# CARS1, Cysteine--tRNA ligase, cytoplasmic in Gallus gallus

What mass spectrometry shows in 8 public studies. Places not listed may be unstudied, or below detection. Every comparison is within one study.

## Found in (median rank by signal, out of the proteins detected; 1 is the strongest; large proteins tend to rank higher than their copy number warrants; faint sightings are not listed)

egg tooth  no. 300 of 1400 (1 study)
upper beak epithelium  no. 310 of 1500 (1 study)
bursa of Fabricius (Gallus gallus with Reticuloendotheliosis virus)  no. 650 of 5600 (1 study)
DF-1 cells (Gallus gallus with Infectious bursal disease virus)  no. 540 of 2900 (1 study)
DF-1 cells  no. 590 of 2800 (1 study)
midbrain  no. 900 of 5800 (1 study)
DT40 cells  no. 1000 of 5100 (2 studies, 710 to 1400)
liver  no. 1500 of 5300 (1 study)

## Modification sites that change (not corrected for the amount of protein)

S307 phosphorylation (Q5F408): cold storage at 16 °C for 1 day vs fresh — chicken embryos (blastoderm) — 1.8-fold higher (n=3)
S307 phosphorylation (Q5F408): diapause (cold storage at 16 °C for about a week) vs fresh — chicken embryos (blastoderm) — 2.3-fold higher (n=3)
S307 phosphorylation (Q5F408): 4 h incubation at 37.8 °C vs diapause — chicken embryos (blastoderm) — 1.9-fold lower (n=3)